Title: Pseudomonas aeruginosa 2-methylaconitate cis-trans isomerase PrpF (PA14_53980)

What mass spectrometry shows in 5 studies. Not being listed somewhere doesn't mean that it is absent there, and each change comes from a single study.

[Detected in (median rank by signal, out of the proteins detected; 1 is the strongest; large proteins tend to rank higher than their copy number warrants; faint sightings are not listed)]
- pellicle biofilm | no. 780 of 1800 (1 study)
- cultured cells | no. 1200 of 2700 (4 studies, 520 to 1900)

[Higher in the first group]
- 6 h vs 1 h of growth, in Pseudomonas aeruginosa PA14 liquid cultures: 1.5× (n=4)